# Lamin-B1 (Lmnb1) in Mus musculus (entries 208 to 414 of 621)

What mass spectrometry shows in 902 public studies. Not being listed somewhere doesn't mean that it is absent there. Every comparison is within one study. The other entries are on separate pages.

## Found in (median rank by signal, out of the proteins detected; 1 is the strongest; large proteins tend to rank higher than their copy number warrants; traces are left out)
  ileum; rank 190 of 1600 (3 studies, 150 to 240)
  intestinal crypt (Paneth cell-enriched); rank 150 of 1000 (1 study)
  skin; rank 240 of 2600 (4 studies, 130 to 540)
  dorsal root ganglion; rank 420 of 7900 (3 studies, 230 to 680)
  aortic arch; rank 220 of 1900 (2 studies, 150 to 280)
  pancreatic cancer cells; rank 420 of 7100 (1 study)
  Hoxb8 progenitor cells; rank 350 of 4800 (1 study)
  colon (Mus musculus with Citrobacter rodentium); rank 350 of 4700 (1 study)
  subcutaneous adipose tissue; rank 400 of 6200 (2 studies, 160 to 640)
  immortalized bone marrow-derived macrophages; rank 340 of 4400 (5 studies, 220 to 510)
  thoracic aorta; rank 340 of 4400 (2 studies, 170 to 510)
  small intestine; rank 380 of 5200 (3 studies, 140 to 410)
  bone marrow-derived dendritic cells (Mus musculus with Murine coronavirus); rank 270 of 2600 (1 study)
  cornea (Mus musculus with Homo sapiens); rank 150 of 830 (1 study)
  pancreatic islets; rank 400 of 5700 (6 studies, 82 to 670)
  testis; rank 380 of 5200 (9 studies, middle half 360 to 960)
  IMG microglial cells; rank 470 of 7700 (2 studies, 360 to 580)
  bone marrow-derived dendritic cells; rank 290 of 2900 (2 studies, 220 to 360)
  KP-1 cells; rank 330 of 3600 (1 study)
  dentate gyrus granule cell layer; rank 340 of 3700 (1 study)
  muscle; rank 320 of 3500 (3 studies, 140 to 540)
  astrocytes; rank 460 of 6800 (2 studies, 240 to 670)
  iKras PDAC cells; rank 400 of 5100 (1 study)
  kidney tubules; rank 430 of 6100 (2 studies, 390 to 470)
  embryonic fibroblasts; rank 390 of 4800 (26 studies, middle half 220 to 540)
  KPK cells; rank 340 of 3700 (1 study)
  N9 microglia; rank 450 of 6300 (1 study)
  intestinal villus; rank 180 of 1000 (1 study)
  gonadal adipose tissue; rank 460 of 6400 (1 study)
  Paneth cells (Mus musculus with Salmonella enterica); rank 400 of 4600 (1 study)
  prefrontal cortex; rank 460 of 5600 (4 studies, 290 to 580)
  Paneth cells; rank 420 of 4600 (1 study)
  activated T cells; rank 300 of 2300 (1 study)
  NSC-34 cells; rank 500 of 6300 (1 study)
  stomach; rank 550 of 7700 (3 studies, 290 to 680)
  superior mesenteric artery; rank 310 of 2400 (1 study)
  tenocytes; rank 500 of 6200 (1 study)
  suprachiasmatic nucleus; rank 250 of 1500 (1 study)
  paw skin; rank 530 of 6900 (2 studies)
  extensor digitorum longus muscle; rank 260 of 1600 (1 study)
  aorta; rank 340 of 2800 (6 studies, 240 to 760)
  ileum (Mus musculus with Schistosoma mansoni); rank 210 of 1100 (1 study)
  embryonic heart ventricle; rank 150 of 500 (1 study)
  kidney (Mus musculus with Mouse kidney parvovirus); rank 300 of 2100 (1 study)
  nucleus pulposus; rank 440 of 4300 (1 study)
  right atrium; rank 500 of 5500 (2 studies, 360 to 640)
  left atrium; rank 500 of 5300 (2 studies, 360 to 640)
  pericytes; rank 490 of 5000 (1 study)
  C2C12 cells; rank 540 of 6100 (2 studies, 470 to 620)
  synovial fluid; rank 310 of 2000 (1 study)
  MIN6 cells; rank 540 of 5600 (2 studies, 330 to 750)
  skeletal muscle fibers; rank 230 of 1000 (2 studies)
  intestinal smooth muscle; rank 230 of 960 (1 study)
  hepatocytes; rank 600 of 6600 (3 studies, 460 to 1300)
  epididymal white adipose tissue; rank 500 of 4600 (4 studies, 76 to 950)
  heart left ventricle; rank 400 of 2900 (7 studies, 99 to 1200)
  muscle-tendon junction; rank 440 of 3400 (1 study)
  round spermatids; rank 600 of 6100 (2 studies, 200 to 1000)
  BV-2 cells; rank 600 of 6000 (5 studies, 400 to 1300)
  middle cerebral artery; rank 260 of 1100 (1 study)
  Purkinje cells; rank 420 of 2600 (1 study)
  gonadal white adipocytes; rank 720 of 7600 (1 study)
  kidney; rank 600 of 5200 (24 studies, middle half 300 to 820)
  brain; rank 590 of 5000 (41 studies, middle half 300 to 900)
  cerebral cortex; rank 570 of 4500 (15 studies, middle half 440 to 750)
  Hoxb8-derived macrophages; rank 610 of 5100 (2 studies, 540 to 680)
  hippocampal neurons; rank 730 of 7300 (2 studies, 570 to 880)
  heart; rank 510 of 3500 (32 studies, middle half 340 to 750)
  mixed forebrain culture; rank 500 of 3300 (1 study)
  cancer-associated fibroblasts; rank 650 of 5500 (1 study)
  heart infarct border zone; rank 480 of 2900 (1 study)
  soleus muscle; rank 590 of 4200 (5 studies, 280 to 1300)
  RIL-175 cells; rank 400 of 1900 (1 study)
  Pfa1 cells; rank 590 of 4100 (1 study)
  Hepa 1-6 cells; rank 730 of 6100 (2 studies, 620 to 840)
  tendon; rank 520 of 3000 (2 studies, 320 to 730)
  bEnd.3 cells; rank 700 of 5300 (2 studies, 180 to 1200)
  cortico-hippocampal neurons; rank 600 of 3800 (1 study)
  skeletal muscle; rank 560 of 3200 (14 studies, middle half 450 to 760)
  primary neurons; rank 710 of 5000 (2 studies, 590 to 830)
  intestinal dendritic cells; rank 240 of 580 (1 study)
  granulosa cells; rank 580 of 3200 (1 study)
  left ventricle; rank 710 of 4700 (6 studies, 280 to 830)
  PMJ2-R cells; rank 200 of 370 (1 study)
  right ventricle; rank 720 of 4800 (4 studies, 560 to 760)
  thalamus; rank 750 of 5200 (2 studies, 480 to 1000)
  subcutaneous white adipose tissue; rank 810 of 5900 (2 studies, 360 to 1300)
  adipose tissue; rank 860 of 6500 (1 study)
  aortic root; rank 530 of 2400 (1 study)
  lacrimal gland; rank 410 of 1500 (1 study)
  pancreas; rank 940 of 7400 (2 studies, 630 to 1200)
  striatum; rank 780 of 4900 (10 studies, middle half 580 to 1300)
  hippocampus; rank 730 of 4200 (40 studies, middle half 490 to 1100)
  gastrocnemius muscle; rank 630 of 3100 (6 studies, 450 to 1100)
  MC3T3 cells; rank 250 of 480 (1 study)
  sperm; rank 750 of 4200 (3 studies, 270 to 830)
  morula; rank 590 of 2400 (4 studies, 400 to 710)
  prostate; rank 670 of 3100 (2 studies, 660 to 670)
  CT26 cells; rank 560 of 2100 (1 study)
  frontal cortex; rank 900 of 5400 (2 studies, 490 to 1300)
  tibialis anterior muscle; rank 540 of 1900 (4 studies, 390 to 1000)
  mini-oocytes; rank 970 of 6000 (1 study)
  ventral tegmental area; rank 710 of 3200 (1 study)
  brainstem; rank 880 of 5000 (2 studies, 690 to 1100)
  lens fiber cells; rank 600 of 2300 (1 study)
  brown adipose tissue; rank 730 of 3300 (9 studies, middle half 540 to 970)
  hippocampal CA pyramidal cell layer; rank 780 of 3800 (1 study)
  8-cell embryo; rank 800 of 3900 (2 studies, 760 to 840)
  NCU10K cells; rank 780 of 3600 (1 study)
  kidney cortex; rank 540 of 1700 (2 studies, 220 to 870)
  liver; rank 910 of 4500 (85 studies, middle half 690 to 1200)
  spinal cord; rank 780 of 3300 (6 studies, 600 to 1200)
  small mesenteric artery; rank 450 of 1100 (1 study)
  triceps brachii muscle; rank 620 of 2000 (1 study)
  C2C12 myotubes; rank 850 of 3700 (4 studies, 460 to 1300)
  tear fluid; rank 520 of 1300 (2 studies, 310 to 730)
  late 2-cell embryo; rank 1100 of 5200 (2 studies, 970 to 1200)
  bronchoalveolar lavage fluid; rank 650 of 1900 (2 studies, 310 to 980)
  hypothalamus; rank 940 of 3900 (7 studies, 540 to 1900)
  embryo; rank 1100 of 5400 (2 studies, 89 to 2200)
  Pfa1 embryonic fibroblasts; rank 680 of 1900 (1 study)
  calvarial osteoblasts; rank 1100 of 4800 (1 study)
  late 1-cell embryo; rank 1200 of 5200 (2 studies, 1100 to 1300)
  cardiomyocytes; rank 670 of 1600 (4 studies, 300 to 880)
  renal proximal tubule cells; rank 810 of 2000 (1 study)
  saliva; rank 940 of 2700 (1 study)
  MII oocytes; rank 1300 of 5200 (2 studies, 1200 to 1400)
  cortex; rank 830 of 2100 (4 studies, 150 to 1400)
  3T3-L1 adipocytes; rank 1000 of 3000 (1 study)
  motor cortex; rank 870 of 2100 (1 study)
  ear dermis; rank 940 of 2000 (1 study)
  hippocampal slice culture; rank 890 of 1800 (1 study)
  4-cell embryo; rank 1300 of 3600 (2 studies, 1200 to 1400)
  back skin dermis; rank 930 of 1900 (1 study)
  quadriceps muscle; rank 1200 of 3100 (3 studies, 340 to 1800)
  oocytes and preimplantation embryos; rank 1200 of 2600 (1 study)
  bone marrow-derived macrophages (Mus musculus with Mycobacterium avium); rank 1100 of 2100 (1 study)
  medial prefrontal cortex; rank 1100 of 2400 (1 study)
  medial forebrain bundle; rank 930 of 1500 (1 study)
  ventral mesencephalon; rank 960 of 1500 (1 study)
  MPC3 cells; rank 1300 of 2500 (1 study)
  caudate putamen; rank 990 of 1500 (1 study)
  cecal contents (microbial community with Mus musculus); rank 1100 of 1800 (1 study)
  pancreatic ductal adenocarcinoma xenograft (Homo sapiens with Mus musculus); rank 1400 of 2800 (1 study)
  nucleus accumbens; rank 1100 of 1700 (2 studies, 940 to 1300)
  full-grown oocytes; rank 1800 of 3800 (2 studies)
  corpus callosum; rank 2100 of 5100 (2 studies, 1700 to 2600)
  oocytes; rank 1800 of 3600 (5 studies, 740 to 2100)
  mammary xenograft tumor (Homo sapiens with Mus musculus); rank 2700 of 8100 (1 study)
  dentate gyrus; rank 1900 of 3800 (2 studies, 630 to 3200)
  blood plasma; rank 1500 of 2400 (1 study)
  midbrain; rank 2500 of 5100 (1 study)
  GT1-7 cells; rank 2500 of 3700 (1 study)
  cultured hippocampal neurons; rank 2800 of 4400 (1 study)

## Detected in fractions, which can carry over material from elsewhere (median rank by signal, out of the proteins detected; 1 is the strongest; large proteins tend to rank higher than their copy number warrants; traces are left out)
  forebrain excitatory neurons, nucleus; rank 2 of 2100 (1 study)
  brain, pericentric heterochromatin; rank 3 of 2800 (1 study)
  early differentiated embryonic stem cells, chromatin; rank 9 of 4200 (1 study)
  brain, nucleus; rank 6 of 1600 (2 studies, 5 to 8)
  retina outer nuclear layer, outer nuclear layer; rank 12 of 3200 (1 study)
  liver, nucleus; rank 12 of 2800 (1 study)
  liver, pericentric heterochromatin; rank 11 of 2100 (1 study)
  pluripotent stem cells, chromatin; rank 18 of 5600 (1 study)
  epiblast stem cells, chromatin; rank 19 of 4000 (1 study)
  embryonic stem cells, chromatin; rank 20 of 3400 (6 studies, 5 to 95)
  embryonic stem cells, nucleus; rank 27 of 4900 (2 studies, 7 to 47)
  retina photoreceptor segments, photoreceptor segments; rank 29 of 3000 (1 study)
  cortical cultures, culture medium; rank 30 of 2500 (1 study)
  C2C12 cells, nucleus; rank 46 of 5800 (1 study)
  pancreas, soluble fraction; rank 40 of 4000 (1 study)
  spleen, integral membranes; rank 32 of 2200 (1 study)
  Engelbreth-Holm-Swarm sarcoma, extracellular matrix; rank 37 of 1600 (1 study)
  cortical cultures, culture medium (Mus musculus with Human alphaherpesvirus 1); rank 48 of 2600 (1 study)
  Matrigel, extracellular matrix; rank 21 of 460 (1 study)
  cytotoxic T cells, culture medium; rank 47 of 1000 (1 study)
  urinary bladder, integral membranes; rank 64 of 1800 (1 study)
  brain microvessels, microvascular fragments; rank 140 of 9100 (1 study)
  lung, insoluble fraction; rank 68 of 2000 (1 study)
  RAW264.7 cells, phagosomes; rank 83 of 2800 (1 study)
  primary neurons, culture medium; rank 38 of 470 (1 study)
  prostate dorsolateral lobe, extracellular matrix; rank 62 of 1200 (1 study)
  intestine, integral membranes; rank 86 of 1900 (1 study)
  T cells, extracellular vesicles; rank 50 of 620 (1 study)
  spinal cord, insoluble fraction; rank 130 of 3800 (1 study)
  lung, soluble fraction; rank 92 of 1900 (1 study)
  splenic dendritic cells, plasma membrane; rank 79 of 1400 (1 study)
  iKras PDAC cells, RNA-bound proteins (OOPS interface); rank 120 of 2200 (1 study)
  stem cells, chromatin; rank 160 of 4300 (1 study)
  cerebral cortex, synaptoneurosomes; rank 240 of 8600 (1 study)
  leptotene/zygotene spermatocytes, chromatin; rank 110 of 1700 (1 study)
  lung, integral membranes; rank 120 of 2200 (1 study)
  heart, membranes; rank 190 of 4900 (1 study)
  splenic dendritic cells, intracellular compartment; rank 110 of 1500 (1 study)
  embryonic stem cells, mitotic chromosomes; rank 160 of 3100 (1 study)
  cerebellum, synaptic membranes; rank 160 of 3000 (1 study)
  lung, nuclear extract; rank 260 of 7400 (1 study)
  iKras PDAC cells, OOPS organic phase; rank 160 of 2600 (1 study)
  embryonic stem cells, cell surface; rank 100 of 1000 (1 study)
  MH-S cells, extracellular vesicles; rank 220 of 4300 (1 study)
  primary hepatocytes, culture medium; rank 190 of 2900 (1 study)
  brain, RNA-bound proteins (XRNAX); rank 98 of 670 (1 study)
  brown adipose tissue, mitochondria; rank 260 of 4300 (1 study)
  T-cell blasts, exosomes; rank 230 of 3100 (1 study)
  neocortex, polysomes; rank 180 of 2000 (1 study)
  pachytene/diplotene/diakinesis spermatocytes, chromatin; rank 200 of 2000 (1 study)
  hippocampus, synaptic membranes; rank 240 of 2900 (1 study)
  embryonic stem cells, acid-extracted histones; rank 160 of 1200 (1 study)
  astrocytes, culture medium; rank 310 of 3400 (1 study)